## Rv1006 (Secreted protein), Mycobacterium tuberculosis

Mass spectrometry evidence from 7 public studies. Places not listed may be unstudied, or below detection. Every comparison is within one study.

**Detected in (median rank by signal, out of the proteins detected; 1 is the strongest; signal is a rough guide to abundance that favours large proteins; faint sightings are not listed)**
  cultured cells; no. 590 of 2200 (6 studies, 310 to 900)

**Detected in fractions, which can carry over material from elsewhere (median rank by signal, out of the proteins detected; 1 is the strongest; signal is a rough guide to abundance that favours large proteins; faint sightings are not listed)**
  cultured cells, culture medium; no. 120 of 730 (1 study)

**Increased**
  Mycobacterium tuberculosis H37Rv cultures in Sauton's medium | zinc-limited vs zinc-replete medium | 3.5× (n=3)
  culture filtrate of Mycobacterium tuberculosis clinical isolate S169 cultures | acid stress pH 4.5 vs pH 6.5 | 1.9× (n=3)